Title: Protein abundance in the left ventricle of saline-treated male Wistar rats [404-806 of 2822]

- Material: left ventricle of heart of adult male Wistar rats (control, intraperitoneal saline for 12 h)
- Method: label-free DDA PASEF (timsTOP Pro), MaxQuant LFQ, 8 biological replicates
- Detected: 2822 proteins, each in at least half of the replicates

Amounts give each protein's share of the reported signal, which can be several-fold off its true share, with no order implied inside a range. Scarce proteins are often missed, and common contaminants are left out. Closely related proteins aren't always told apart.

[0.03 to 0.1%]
- Aprt Adenine phosphoribosyltransferase
- Atic Bifunctional purine biosynthesis protein ATIC
- Cavin2 Caveolae-associated protein 2
- Cmbl Carboxymethylenebutenolidase homolog
- Col24a1 Collagen type XXIV alpha 1 chain
- Itga6 Integrin subunit alpha 6
- Ldhd Probable D-lactate dehydrogenase, mitochondrial
- Ppp2ca/Ppp2cb Serine/threonine-protein phosphatase 2A catalytic subunit alpha isoform
- Rab1A Ras-related protein Rab-1A
- Wdr1 WD repeat-containing protein 1
- Yme1l1 ATP-dependent zinc metalloprotease YME1L1

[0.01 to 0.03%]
- A0A0G2JVG3 Pyruvate kinase
- A0A0G2K1T8
- A0A0G2K8K0
- A1i3 Alpha-1-inhibitor 3
- A1m Alpha-1-macroglobulin
- Abcc1 Multidrug resistance-associated protein 1
- Ablim1 Actin-binding LIM protein 1
- Acad8 Acyl-CoA dehydrogenase family, member 8
- Acad9 Complex I assembly factor ACAD9, mitochondrial
- Acin1 Apoptotic chromatin condensation inducer in the nucleus
- Aco1 Cytoplasmic aconitate hydratase
- Acot13 Acyl-CoA thioesterase 13
- Acp1 Low molecular weight phosphotyrosine protein phosphatase
- Actr3 Actin-related protein 3
- Acyp2 Acylphosphatase-2
- Add3 Gamma-adducin
- Adh5 Alcohol dehydrogenase class-3
- Adipoq 30 kDa adipocyte complement-related protein
- Adprhl1 Inactive ADP-ribosyltransferase ARH2
- Adsl Adenylosuccinate lyase
- Adssl1 Adenylosuccinate synthetase isozyme 1
- Afg3l2 AFG3 like matrix AAA peptidase subunit 2
- Agl Glycogen debranching enzyme
- Ak3 GTP:AMP phosphotransferase AK3, mitochondrial
- Ak4 Adenylate kinase 4, mitochondrial
- Akr1c15 Aldo-keto reductase family 1 member C15
- Akr7a2 Aflatoxin B1 aldehyde reductase member 2
- Aldh4a1 Delta-1-pyrroline-5-carboxylate dehydrogenase, mitochondrial
- Aldh5a1 Succinate-semialdehyde dehydrogenase, mitochondrial
- Aldh7a1 Alpha-aminoadipic semialdehyde dehydrogenase
- Anp32a Acidic leucine-rich nuclear phosphoprotein 32 family member A
- Anxa3 Annexin A3
- Ap1s2 AP complex subunit sigma
- Ap2a2 AP-2 complex subunit alpha-2
- Apoa1 Apolipoprotein A-I
- Apobec2
- Apoe Apolipoprotein E
- Apool MICOS complex subunit
- Arf1/Arf3/Arf2 ADP-ribosylation factor 1
- Arf5 ADP-ribosylation factor 5
- Arpc4
- Art3 NAD(P)(+)--arginine ADP-ribosyltransferase
- Atp5mpl ATP synthase subunit ATP5MPL, mitochondrial
- Auh Methylglutaconyl-CoA hydratase, mitochondrial
- Bag3
- Banf1 Barrier-to-autointegration factor
- Bax Apoptosis regulator BAX
- Bckdha 2-oxoisovalerate dehydrogenase subunit alpha, mitochondrial
- Bckdhb 2-oxoisovalerate dehydrogenase subunit beta, mitochondrial
- Bcl2l13 Bcl2-like 13
- Blvrb
- Bpnt1 3'(2'),5'-bisphosphate nucleotidase 1
- Bsg Basigin
- Bzw2 eIF5-mimic protein 1
- C3 Complement C3
- C9 Complement component C9
- Ca1 Carbonic anhydrase 1
- Ca2 Carbonic anhydrase 2
- Calr Calreticulin
- Canx Calnexin
- Capza2 F-actin-capping protein subunit alpha-2
- Capzb F-actin-capping protein subunit beta
- Cat Catalase
- Cav3 Caveolin-3
- Cavin4 Caveolae-associated protein 4
- Cbr1
- Cct2 T-complex protein 1 subunit beta
- Cct3 T-complex protein 1 subunit gamma
- Cct5 T-complex protein 1 subunit epsilon
- Cct6a T-complex protein 1 subunit zeta
- Cct7 T-complex protein 1 subunit eta
- Cct8 T-complex protein 1 subunit theta
- Cd81 CD81 antigen
- Cdc42 Cell division control protein 42 homolog
- Cdh2 Cadherin-2
- Cds2 Phosphatidate cytidylyltransferase 2
- Cfl2 Cofilin 2
- Chchd10 Coiled-coil-helix-coiled-coil-helix domain containing 10
- Clic1 Chloride intracellular channel protein 1
- Clic4 Chloride intracellular channel protein 4
- Cnbp CCHC-type zinc finger nucleic acid binding protein
- Col14a1 Collagen alpha-1(XIV) chain
- Col1a1 Collagen alpha-1(I) chain
- Col6a1 Collagen alpha-1(VI) chain
- Col6a2 Collagen type VI alpha 2 chain
- Coq3 Ubiquinone biosynthesis O-methyltransferase, mitochondrial
- Coq6 Ubiquinone biosynthesis monooxygenase COQ6, mitochondrial
- Coq7 NADPH-dependent 3-demethoxyubiquinone 3-hydroxylase, mitochondrial
- Cox20
- Cpeb3 Cytoplasmic polyadenylation element binding protein 3
- Crip1 Cysteine-rich protein 1
- Crp C-reactive protein
- Crym Ketimine reductase mu-crystallin
- Cstb Cystatin-B
- Cstf2t
- Ctnna1 Catenin alpha-1
- Cul4a Cullin-4A
- Cyb5r3 NADH-cytochrome b5 reductase 3
- Dag1 Dystroglycan 1
- Dbt Dihydrolipoamide acetyltransferase component of pyruvate dehydrogenase complex
- Dcn Decorin
- Dctn2 Dynactin subunit 2
- Ddx39b Spliceosome RNA helicase Ddx39b
- Ddx5 Probable ATP-dependent RNA helicase DDX5
- Dglucy D-glutamate cyclase, mitochondrial
- Dhrs11 Dehydrogenase/reductase SDR family member 11
- Dnaja3 DnaJ homolog subfamily A member 3, mitochondrial
- Dnajb11 DnaJ homolog subfamily B member 11
- Dnm1l Dynamin-1-like protein
- Dnpep Aspartyl aminopeptidase
- Dock7 Dedicator of cytokinesis 7
- Dpp4 Dipeptidyl peptidase 4
- Dpp7 Dipeptidyl peptidase 2
- Dpysl2 Dihydropyrimidinase-related protein 2
- Dsp Desmoplakin
- Dtna Dystrobrevin
- Echdc2 Enoyl CoA hydratase domain containing 2
- Eef1b2 Elongation factor 1-beta
- Eef1d Elongation factor 1-delta
- Efhd2 EF-hand domain-containing protein D2
- Ehd4 EH-domain containing 4
- Eif4a1 RNA helicase
- Eif4h Eukaryotic translation initiation factor 4H
- Eif5a Eukaryotic translation initiation factor 5A-1
- Elob Elongin-B
- Eloc Elongin-C
- Endog
- Fabp5 Fatty acid-binding protein 5
- Fahd1 Oxaloacetate tautomerase FAHD1, mitochondrial
- Fahd2a Oxaloacetate tautomerase Fahd2a, mitochondrial
- Fermt2 FERM domain containing kindlin 2
- Fetub Fetuin-B
- Fga Fibrinogen alpha chain
- Fgb Fibrinogen beta chain
- Fgg Fibrinogen gamma chain
- Fis1 Mitochondrial fission 1 protein
- Fkbp3 Peptidyl-prolyl cis-trans isomerase
- Flna
- Fth1 Ferritin heavy chain
- Ftl1/Ripor2 Ferritin light chain 1
- Fundc2 FUN14 domain-containing protein 2
- Fus Fus RNA binding protein
- Galm Galactose mutarotase
- Gc Vitamin D-binding protein
- Gcdh Glutaryl-CoA dehydrogenase, mitochondrial
- Gdi1 Rab GDP dissociation inhibitor alpha
- Gfm1 Elongation factor G, mitochondrial
- Ghitm Growth hormone-inducible transmembrane protein
- Gimap4 GTPase IMAP family member 4
- Gja1 Gap junction alpha-1 protein
- Glo1 Lactoylglutathione lyase
- Glul Glutamine synthetase
- Gmppb
- Gnai2 Guanine nucleotide-binding protein G(i) subunit alpha-2
- Gnb1 Guanine nucleotide-binding protein G(I)/G(S)/G(T) subunit beta-1
- Gnb2 Guanine nucleotide-binding protein G(I)/G(S)/G(T) subunit beta-2
- Gpt Alanine aminotransferase 1
- Gpx3 Glutathione peroxidase 3
- Grtp1
- Gsn Gelsolin
- Gsta4 Glutathione S-transferase alpha-4
- Gstk1 Glutathione S-transferase kappa 1
- Gstm7 Glutathione S-transferase
- Gsto1 Glutathione S-transferase omega-1
- Gyg1 Glycogenin-1
- Gys1 Glycogen [starch] synthase, muscle
- Hba-a3 Hemoglobin alpha, adult chain 3
- Hbe1 Globin b1
- Hccs Holocytochrome c-type synthase
- Hhatl Hedgehog acyltransferase-like
- Hibch 3-hydroxyisobutyryl-CoA hydrolase, mitochondrial
- Hint2 Histidine triad nucleotide binding protein 2
- Hmgb1 High mobility group protein B1
- Hmgcl Hydroxymethylglutaryl-CoA lyase, mitochondrial
- Hnrnpa1 Heterogeneous nuclear ribonucleoprotein A1
- Hnrnpa3 Heterogeneous nuclear ribonucleoprotein A3
- Hnrnpab Heterogeneous nuclear ribonucleoprotein A/B
- Hnrnph1 Heterogeneous nuclear ribonucleoprotein H
- Hnrnpk Heterogeneous nuclear ribonucleoprotein K
- Hnrnpl Heterogeneous nuclear ribonucleoprotein L
- Hnrnpu Heterogeneous nuclear ribonucleoprotein U
- Hps5 Serum amyloid A protein
- Hrc Histidine rich calcium binding protein
- Hsp90aa1 Heat shock protein HSP 90-alpha
- Hsp90b1 Endoplasmin
- Hspa4 Heat shock 70 kDa protein 4
- Hspb2 Heat shock protein beta-2
- Hspb7 Heat shock protein beta-7
- Hspb8 Heat shock protein beta-8
- Hycc1 Hyccin PI4KA lipid kinase complex subunit 1
- Iars2 Isoleucine--tRNA ligase, mitochondrial
- Idh1 Isocitrate dehydrogenase [NADP] cytoplasmic
- Ilvbl 2-hydroxyacyl-CoA lyase 2
- Isoc2b Isochorismatase domain containing 2b
- Itgb1 Integrin beta-1
- Jam3 Junctional adhesion molecule C
- Jph2 Junctophilin-2
- Jup Junction plakoglobin
- Katnal2 Katanin p60 ATPase-containing subunit A-like 2
- Klhl41 Kelch-like protein 41
- Kyat3 Kynurenine--oxoglutarate transaminase 3
- Lama2 Laminin subunit alpha 2
- Lamb1 Laminin subunit beta-1
- Lamc1 Laminin subunit gamma-1
- Letm1 Mitochondrial proton/calcium exchanger protein
- Lims1 LIM and senescent cell antigen-like-containing domain protein
- Lonp1 Lon protease homolog, mitochondrial
- Lpl Lipoprotein lipase
- Lrpprc Leucine-rich PPR motif-containing protein, mitochondrial
- Lypla1 Acyl-protein thioesterase 1
- Macroh2a1 Core histone macro-H2A.1
- Maoa Amine oxidase [flavin-containing] A
- Map2k4 Dual specificity mitogen-activated protein kinase kinase 4
- Map4 Microtubule-associated protein
- Mars1 Methionine--tRNA ligase, cytoplasmic
- Mcee Methylmalonyl CoA epimerase
- Mecr Enoyl-[acyl-carrier-protein] reductase, mitochondrial
- Mmut Methylmalonyl-CoA mutase, mitochondrial
- Mrpl12 Large ribosomal subunit protein bL12m
- Mrps36
- Mt-nd1 NADH-ubiquinone oxidoreductase chain 1
- Mt-nd2 NADH-ubiquinone oxidoreductase chain 2
- Mt-nd4 NADH-ubiquinone oxidoreductase chain 4
- Mtfp1
- Mthfd1 C-1-tetrahydrofolate synthase, cytoplasmic
- Mtx2 Metaxin 2
- Mug1 Murinoglobulin 1
- Myadm Myeloid-associated differentiation marker
- Myh9 Myosin-9
- Myl6 Myosin light polypeptide 6
- Mylk3 Myosin light chain kinase 3
- Naca Nascent polypeptide associated complex subunit alpha
- Nampt Nicotinamide phosphoribosyltransferase
- Nap1l4 Nucleosome assembly protein 1-like 4
- Naxe NAD(P)H-hydrate epimerase
- Nckap1l NCK associated protein 1 like
- Ndufa1
- Nid1 Nidogen 1
- Nit2 Omega-amidase NIT2
- Nono Non-POU domain-containing octamer-binding protein
- Nop58 Nucleolar protein 58
- Npepps Aminopeptidase
- Nucb1 Nucleobindin-1
- Nudt19 Acyl-coenzyme A diphosphatase NUDT19
- Nudt8
- Nutf2 Nuclear transport factor 2
- Ociad1 OCIA domain-containing protein 1
- Opa1 Dynamin-like GTPase OPA1, mitochondrial
- P01835 Ig kappa chain C region, B allele
- P4hb Protein disulfide-isomerase
- Pabpc4 Polyadenylate-binding protein
- Pacsin2 Protein kinase C and casein kinase substrate in neurons 2 protein
- Pcbp2 Poly(RC) binding protein 2
- Pdia3 Protein disulfide-isomerase A3
- Pdia6 Protein disulfide-isomerase A6
- Pdk1
- Pdk2 [Pyruvate dehydrogenase (acetyl-transferring)] kinase isozyme 2, mitochondrial
- Pecam1 Platelet endothelial cell adhesion molecule
- Pecr Peroxisomal trans-2-enoyl-CoA reductase
- Pgm5 Phosphoglucomutase-like protein 5
- Phpt1
- Pkp2 Plakophilin-2
- Plec Plectin
- Pmm2 Phosphomannomutase
- Pmpca Mitochondrial-processing peptidase subunit alpha
- Pnp Purine nucleoside phosphorylase
- Ppa1 inorganic diphosphatase
- Ppa2 inorganic diphosphatase
- Ppib Peptidyl-prolyl cis-trans isomerase B
- Ppp1cb Serine/threonine-protein phosphatase PP1-beta catalytic subunit
- Ppp2r1a Protein phosphatase 2 scaffold subunit A alpha
- Ppp2r4 Serine/threonine-protein phosphatase 2A activator
- Prkag1 5'-AMP-activated protein kinase subunit gamma-1
- Prkar2a cAMP-dependent protein kinase type II-alpha regulatory subunit
- Psma1 Proteasome subunit alpha type-1
- Psma3 Proteasome subunit alpha type-3
- Psma4 Proteasome subunit alpha type-4
- Psma5 Proteasome subunit alpha type-5
- Psma6 Proteasome subunit alpha type-6
- Psma7 Proteasome subunit alpha type-7
- Psmb1 Proteasome subunit beta type-1
- Psmb3 Proteasome subunit beta type-3
- Psmb4 Proteasome subunit beta type-4
- Psmc3 26S proteasome regulatory subunit 6A
- Psmc5 26S proteasome regulatory subunit 8
- Psmd2 26S proteasome non-ATPase regulatory subunit 2
- Psme1 Proteasome activator complex subunit 1
- Ptges2 Prostaglandin E synthase 2
- Ptges3 Prostaglandin E synthase 3
- Pyroxd2 Pyridine nucleotide-disulfide oxidoreductase domain-containing protein 2
- Qdpr Dihydropteridine reductase
- Rab11b/Rab11a Ras-related protein Rab-11B
- Rab1b Ras-related protein Rab-1B
- Rab2a Ras-related protein Rab-2A
- Rab7a Ras-related protein Rab-7a
- Rac1 Ras-related C3 botulinum toxin substrate 1
- Rack1 Small ribosomal subunit protein RACK1
- Ran GTP-binding nuclear protein Ran
- Reep5 Receptor expression-enhancing protein 5
- Rhoa Transforming protein RhoA
- Rnh1 Ribonuclease inhibitor
- Rpl10a Large ribosomal subunit protein uL1
- Rpl11 Large ribosomal subunit protein uL5
- Rpl12 Large ribosomal subunit protein uL11
- Rpl18 Large ribosomal subunit protein eL18
- Rpl23 Large ribosomal subunit protein uL14
- Rpl23a Large ribosomal subunit protein uL23
- Rpl30 Large ribosomal subunit protein eL30
- Rpl32 Large ribosomal subunit protein eL32
- Rpl3l 60S ribosomal protein L3-like
- Rpl5 Large ribosomal subunit protein uL18
- Rpl7 Large ribosomal subunit protein uL30
- Rpl8 Large ribosomal subunit protein uL2
- Rplp0 Large ribosomal subunit protein uL10
- Rps10 Small ribosomal subunit protein eS10
- Rps12 Small ribosomal subunit protein eS12
- Rps16 Small ribosomal subunit protein uS9
- Rps17 Small ribosomal subunit protein eS17
- Rps18 Small ribosomal subunit protein uS13
- Rps2 Small ribosomal subunit protein uS5
- Rps20 Small ribosomal subunit protein uS10
- Rps21 Small ribosomal subunit protein eS21
- Rps23 Small ribosomal subunit protein uS12
- Rps28 Small ribosomal subunit protein eS28
- Rps3 Small ribosomal subunit protein uS3
- Rps4x Small ribosomal subunit protein eS4
- Rps5 Small ribosomal subunit protein uS7
- Rps6 Small ribosomal subunit protein eS6
- Rps7 Small ribosomal subunit protein eS7
- Rras2 RAS related 2
- Rtn4 Reticulon-4
- Rtn4ip1
- Ryr2 Ryanodine receptor 2
- S100a10 Protein S100-A10
- Sar1b Small COPII coat GTPase SAR1B
- Sec31a Protein transport protein Sec31A
- Serpina3n Serine protease inhibitor A3N
- Serpinc1 Antithrombin-III
- Sgca Sarcoglycan, alpha
- Sgcg Gamma-sarcoglycan
- Sh3bgr SH3 domain-binding glutamic acid-rich-like protein
- Slc16a1 Monocarboxylate transporter 1
- Slk STE20-like serine/threonine-protein kinase
- Slmap Sarcolemmal membrane-associated protein
- Snta1 Alpha-1-syntrophin
- Snx2 Sorting nexin-2
- Sorbs2 Sorbin and SH3 domain-containing protein 2
- Srsf7 Serine/arginine-rich splicing factor 7
- Steap4 Metalloreductase STEAP4
- Stip1 Stress-induced-phosphoprotein 1
- Styxl2 Serine/threonine/tyrosine interacting like 2
- Sumo2/Sumo3 Small ubiquitin-related modifier 2
- Synpo Synaptopodin
- Synpo2 Synaptopodin-2
- Synpo2l Synaptopodin 2-like
- Tbrg4 FAST kinase domain-containing protein 4
- Timm10 Mitochondrial import inner membrane translocase subunit Tim10
- Timm13 Mitochondrial import inner membrane translocase subunit Tim13
- Timm44 Mitochondrial import inner membrane translocase subunit TIM44
- Timm50 Mitochondrial import inner membrane translocase subunit TIM50
- Timm9 Mitochondrial import inner membrane translocase subunit Tim9
- Tkt Transketolase
- Tln2 Talin 2
- Tmed10 Transmembrane emp24 domain-containing protein 10
- Tmem14c Transmembrane protein 14C
- Tmem38a Trimeric intracellular cation channel type A
- Tmod1 Tropomodulin-1
- Tns1 Tensin 1
- Tomm22 Mitochondrial import receptor subunit TOM22 homolog
- Tomm70 Mitochondrial import receptor subunit TOM70
- Tpm4 Tropomyosin alpha-4 chain
- Tpr Nucleoprotein TPR
- Trap1 Heat shock protein 75 kDa, mitochondrial
- Trim25 E3 ubiquitin/ISG15 ligase TRIM25
- Tst Thiosulfate sulfurtransferase
- Tubb2a Tubulin beta-2A chain
- Txn2 Thioredoxin, mitochondrial
- Txnrd2 Thioredoxin reductase 2, mitochondrial
- Uba1 Ubiquitin-like modifier-activating enzyme 1
- Ube2n Ubiquitin-conjugating enzyme E2 N
- Ugp2 UTP--glucose-1-phosphate uridylyltransferase
- Utrn Utrophin
- Vamp3 Vesicle-associated membrane protein 3
- Vapa Vesicle-associated membrane protein-associated protein A
- Vapb Vesicle-associated membrane protein-associated protein B
- Vnn1 Pantetheinase
- Vps13a Vacuolar protein sorting 13 homolog A
- Vps35 Vacuolar protein sorting-associated protein 35
- Vwf von Willebrand factor
- Wars2 tryptophan--tRNA ligase
- Ywhaq 14-3-3 protein theta
- Zbed5 Zinc finger BED-type containing 5